ROCK2 Rho-associated protein kinase 2 in Sus scrofa [M3TYT0]

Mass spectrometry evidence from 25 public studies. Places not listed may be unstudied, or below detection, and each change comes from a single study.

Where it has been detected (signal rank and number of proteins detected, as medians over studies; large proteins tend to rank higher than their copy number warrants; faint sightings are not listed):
endometrium — rank 460 of 5100 (1 study)
cerebral cortex — rank 510 of 4600 (1 study)
anterior pituitary cells — rank 610 of 6400 (1 study)
caudate nucleus — rank 670 of 5100 (1 study)
granulosa cells — rank 690 of 4300 (1 study)
pituitary gland — rank 900 of 6400 (1 study)
left ventricle — rank 810 of 5000 (1 study)
right ventricle — rank 850 of 5000 (1 study)
left atrium — rank 870 of 5200 (1 study)
right atrium — rank 890 of 5200 (1 study)
artery — rank 640 of 2100 (1 study)
lung lower lobe — rank 860 of 3200 (1 study)
lung upper lobe — rank 830 of 2900 (1 study)
pancreatic ductal organoids — rank 1500 of 8300 (1 study)
lung — rank 1200 of 4200 (2 studies, 740 to 1600)
skeletal muscle (thigh) — rank 780 of 1700 (1 study)
skeletal muscle — rank 1000 of 3000 (1 study)
blood plasma — rank 680 of 1000 (1 study)
lung — rank 1600 of 4600 (1 study)
airway leukocytes — rank 1200 of 2400 (1 study)
liver — rank 1900 of 5600 (1 study)
breast — rank 1200 of 2200 (1 study)
stomach pylorus — rank 1500 of 3000 (1 study)
longissimus dorsi muscle — rank 1900 of 5100 (1 study)
duodenum — rank 1600 of 3500 (1 study)
muscle satellite cells — rank 1400 of 2700 (1 study)
kidney — rank 1600 of 3300 (1 study)
IPEC-J2 cells (Sus scrofa with Salmonella enterica) — rank 1300 of 2100 (1 study)
pancreas — rank 2300 of 6500 (2 studies, 1700 to 2900)
distal colon — rank 1700 of 3200 (1 study)
stomach fundus — rank 1500 of 2400 (1 study)
proximal colon — rank 2000 of 3500 (1 study)
jejunum — rank 2000 of 3500 (1 study)
adenohypophysis — rank 1800 of 2600 (1 study)
ileum — rank 2300 of 3300 (1 study)
cecum — rank 2400 of 3500 (1 study)

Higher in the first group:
postnatal day 1 vs adult [liver microsomes of Göttingen minipigs]: 2.1× (n=4)
gestational day 108 vs adult [liver microsomes of Göttingen minipigs]: 2.5× (n=4)